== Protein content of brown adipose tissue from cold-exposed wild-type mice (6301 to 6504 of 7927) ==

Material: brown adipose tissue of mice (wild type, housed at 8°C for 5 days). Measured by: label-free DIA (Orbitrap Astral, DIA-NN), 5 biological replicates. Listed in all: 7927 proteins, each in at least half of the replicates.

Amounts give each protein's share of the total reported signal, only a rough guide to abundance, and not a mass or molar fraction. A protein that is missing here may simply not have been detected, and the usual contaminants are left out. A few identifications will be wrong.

Bdh2 [Q8JZV9]: 0.46 ppm; Itga2b [Q9QUM0]: 0.46 ppm; Smarcd1 [Q61466]: 0.46 ppm; Tasor [Q69ZR9]: 0.46 ppm; Lox [P28301]: 0.46 ppm; Eef1akmt2 [Q9D853]: 0.46 ppm; Nxn [P97346]: 0.46 ppm; Mre11 [Q61216]: 0.46 ppm; Abi2 [P62484]: 0.46 ppm; Gimap5 [Q8BWF2]: 0.46 ppm; Glb1l [Q8VC60]: 0.46 ppm; Uimc1 [Q5U5Q9]: 0.46 ppm; Dvl3 [Q61062]: 0.46 ppm; Zhx3 [Q8C0Q2]: 0.45 ppm; Srek1 [Q8BZX4]: 0.45 ppm; Zcchc8 [Q9CYA6]: 0.45 ppm.
Dph5 [Q9CWQ0]: 0.45 ppm; Zdhhc20 [Q5Y5T1]: 0.45 ppm; Prrx1 [P63013]: 0.45 ppm; Snx13 [Q6PHS6]: 0.45 ppm; Rnd3 [P61588]: 0.45 ppm; Ogfod1 [Q3U0K8]: 0.45 ppm; Prpf39 [Q8K2Z2]: 0.44 ppm; Tmem94 [Q7TSH8]: 0.44 ppm; Plscr4 [P58196]: 0.44 ppm; Sh3bp1 [P55194]: 0.44 ppm; Scin [Q60604]: 0.44 ppm; Nelfe [P19426]: 0.44 ppm; Prag1 [Q571I4]: 0.44 ppm; Angptl4 [Q9Z1P8]: 0.44 ppm; Chrac1 [Q9JKP8]: 0.44 ppm; Traf7 [Q922B6]: 0.44 ppm.
Nr2f6 [P43136]: 0.44 ppm; Gtpbp6 [Q3U6U5]: 0.44 ppm; Dhx34 [Q9DBV3]: 0.44 ppm; Ttpal [Q9D3D0]: 0.44 ppm; Nkap [Q9D0F4]: 0.44 ppm; Mapkapk3 [Q3UMW7]: 0.44 ppm; Cldn19 [Q9ET38]: 0.44 ppm; Mettl16 [Q9CQG2]: 0.44 ppm; Bcl7b [Q921K9]: 0.44 ppm; Arhgap32 [Q811P8]: 0.44 ppm; Ang [P21570]: 0.44 ppm; Prex1 [Q69ZK0]: 0.44 ppm; Bin3 [Q9JI08]: 0.44 ppm; Tspan4 [Q9DCK3]: 0.44 ppm; Tcf20 [Q9EPQ8]: 0.44 ppm; Txnl4a [P83877]: 0.44 ppm.
Leng8 [Q8CBY3]: 0.43 ppm; Cd84 [Q18PI6]: 0.43 ppm; Fbln7 [Q501P1]: 0.43 ppm; Gas1 [Q01721]: 0.43 ppm; Q8BGN9 (Required for drug-induced death protein 1): 0.43 ppm; Wdr70 [Q3TWF6]: 0.43 ppm; Mug2 [P28666]: 0.43 ppm; Lztr1 [Q9CQ33]: 0.43 ppm; Gp5 [O08742]: 0.43 ppm; Pde5a [Q8CG03]: 0.43 ppm; Igfbp4 [P47879]: 0.43 ppm; Clec11a [O88200]: 0.43 ppm; Exd2 [Q8VEG4]: 0.43 ppm; Slc20a1 [Q61609]: 0.43 ppm; Tor2a [Q8R1J9]: 0.43 ppm; Siae [P70665]: 0.43 ppm.
Abca2 [P41234]: 0.42 ppm; Cystm1 [Q8K353]: 0.42 ppm; Mtfr1 [Q99MB2]: 0.42 ppm; Sppl2b [Q3TD49]: 0.42 ppm; Rxra [P28700]: 0.42 ppm; Kirrel1 [Q80W68]: 0.42 ppm; Fabp7 [P51880]: 0.42 ppm; LRWD1 [Q8BUI3]: 0.42 ppm; Adat2 [Q6P6J0]: 0.42 ppm; Themis2 [Q91YX0]: 0.42 ppm; Ccnd3 [P30282]: 0.42 ppm; Hemk2 [Q6SKR2]: 0.42 ppm; Kdm3b [Q6ZPY7]: 0.42 ppm; Rab29 [Q91YQ1]: 0.42 ppm; Apobr [Q8VBT6]: 0.42 ppm; Adnp [Q9Z103]: 0.42 ppm.
Slc11a2 [P49282]: 0.42 ppm; Aftph [Q80WT5]: 0.42 ppm; Jph1 [Q9ET80]: 0.42 ppm; Slc20a2 [Q80UP8]: 0.42 ppm; Pold2 [O35654]: 0.42 ppm; Brf1 [Q8CFK2]: 0.41 ppm; Ccnyl1 [D3YUJ3]: 0.41 ppm; Polr3c [Q9D483]: 0.41 ppm; Snupn [Q80W37]: 0.41 ppm; Apc [Q61315]: 0.41 ppm; Garnl3 [Q3V0G7]: 0.41 ppm; Sfrp1 [Q8C4U3]: 0.41 ppm; Cfap36 [Q8C6E0]: 0.41 ppm; Stk4 [Q9JI11]: 0.41 ppm; Ankrd46 [Q8BTZ5]: 0.41 ppm; Pbld2 [Q9CXN7]: 0.41 ppm.
Agtpbp1 [Q641K1]: 0.41 ppm; Itpka [Q8R071]: 0.41 ppm; Acot5 [Q6Q2Z6]: 0.41 ppm; Tie1 [Q06806]: 0.41 ppm; Sulf2 [Q8CFG0]: 0.41 ppm; Ncf4 [P97369]: 0.41 ppm; Mst1 [P26928]: 0.41 ppm; Phldb2 [Q8K1N2]: 0.41 ppm; Pmp2 [P24526]: 0.41 ppm; Setd1a [E9PYH6]: 0.4 ppm; Tp53bp1 [P70399]: 0.4 ppm; Fmod [P50608]: 0.4 ppm; Kctd3 [Q8BFX3]: 0.4 ppm; Hpf1 [Q8CFE2]: 0.4 ppm; Edem1 [Q925U4]: 0.4 ppm; Ghr [P16882]: 0.4 ppm.
Taf9 [Q8VI33]: 0.4 ppm; Mafg [O54790]: 0.4 ppm; Dcp1a [Q91YD3]: 0.4 ppm; Krt18 [P05784]: 0.4 ppm; Stk17b [Q8BG48]: 0.4 ppm; Adprm [Q99KS6]: 0.4 ppm; Yod1 [Q8CB27]: 0.4 ppm; Stambpl1 [Q76N33]: 0.4 ppm; Taf2 [Q8C176]: 0.4 ppm; Ube2a [Q9Z255]: 0.4 ppm; Mitd1 [Q8VDV8]: 0.4 ppm; Pigw [Q8C398]: 0.4 ppm; Rexo4 [Q6PAQ4]: 0.39 ppm; Clec1a [Q8BWY2]: 0.39 ppm; Sigirr [Q9JLZ8]: 0.39 ppm; Fem1aa [Q9Z2G1]: 0.39 ppm.
Sharpin [Q91WA6]: 0.39 ppm; Jak3 [Q62137]: 0.39 ppm; Marcksl1 [P28667]: 0.39 ppm; Cnot4 [Q8BT14]: 0.39 ppm; Rlig1 [Q8BHN7]: 0.39 ppm; Fbxo38 [Q8BMI0]: 0.39 ppm; Lig1 [P37913]: 0.39 ppm; Cyb5r4 [Q3TDX8]: 0.39 ppm; Mkln1 [O89050]: 0.39 ppm; Pwp2 [Q8BU03]: 0.39 ppm; Ubtd1 [Q91WB7]: 0.39 ppm; Tubgcp4 [Q9D4F8]: 0.39 ppm; Tmem161b [Q8C2L6]: 0.39 ppm; Pold3 [Q9EQ28]: 0.39 ppm; Elovl5 [Q8BHI7]: 0.39 ppm; Golm1 [Q91XA2]: 0.39 ppm.
Ube2j2 [Q6P073]: 0.39 ppm; Nat9 [Q3UG98]: 0.39 ppm; Alox12 [P39655]: 0.39 ppm; Ubl7 [Q91W67]: 0.38 ppm; Rgs19 [Q9CX84]: 0.38 ppm; Sema4a [Q62178]: 0.38 ppm; Nbn [Q9R207]: 0.38 ppm; Sh3bp5 [Q9Z131]: 0.38 ppm; Ppcdc [Q8BZB2]: 0.38 ppm; Ap5b1 [Q3TAP4]: 0.38 ppm; Pias4 [Q9JM05]: 0.38 ppm; Gtpbp3 [Q923K4]: 0.38 ppm; Mthfsd [Q3URQ7]: 0.38 ppm; Bcas2 [Q9D287]: 0.38 ppm; Helb [Q6NVF4]: 0.38 ppm; B3galt2 [O54905]: 0.38 ppm.
Ttc28 [Q80XJ3]: 0.38 ppm; Ear2 [P97425]: 0.38 ppm; Serinc5 [Q8BHJ6]: 0.38 ppm; Farp2 [Q91VS8]: 0.38 ppm; Mafk [Q61827]: 0.38 ppm; Sap30l [Q5SQF8]: 0.38 ppm; Slc35c1 [Q8BLX4]: 0.38 ppm; Dmwd [Q08274]: 0.38 ppm; Hltf [Q6PCN7]: 0.38 ppm; Ccdc186 [Q8C9S4]: 0.38 ppm; Gprin3 [Q8BWS5]: 0.38 ppm; Plekha7 [Q3UIL6]: 0.37 ppm; Atm [Q62388]: 0.37 ppm; Taf5 [Q8C092]: 0.37 ppm; Tnk2 [O54967]: 0.37 ppm; Ero1b [Q8R2E9]: 0.37 ppm.
Vasn [Q9CZT5]: 0.37 ppm; Med1 [Q925J9]: 0.37 ppm; Tm2d2 [Q8R0I4]: 0.37 ppm; Mettl14 [Q3UIK4]: 0.37 ppm; Smdt1 [Q9DB10]: 0.37 ppm; Mef2d [Q63943]: 0.37 ppm; Polr2i [P60898]: 0.37 ppm; Cdc40 [Q9DC48]: 0.37 ppm; Tmem9 [Q9CR23]: 0.37 ppm; Col5a2 [Q3U962]: 0.37 ppm; Atl1 [Q8BH66]: 0.37 ppm; H2-DMb1 [P35737]: 0.37 ppm; Slc27a3 [O88561]: 0.37 ppm; Rnf11 [Q9QYK7]: 0.36 ppm; Htra1 [Q9R118]: 0.36 ppm; Cstf2 [Q8BIQ5]: 0.36 ppm.
Arhgap10 [Q6Y5D8]: 0.36 ppm; Mup3 [P04939]: 0.36 ppm; P3h2 [Q8CG71]: 0.36 ppm; Cilk1 [Q9JKV2]: 0.36 ppm; Mapk8 [Q91Y86]: 0.36 ppm; Nt5dc3 [Q3UHB1]: 0.36 ppm; Hps3 [Q91VB4]: 0.36 ppm; Ms4a4d [Q99N05]: 0.36 ppm; Slc18b1 [D3Z5L6]: 0.36 ppm; Ints2 [Q80UK8]: 0.36 ppm; Fzd1 [O70421]: 0.36 ppm; Vrk2 [Q8BN21]: 0.36 ppm.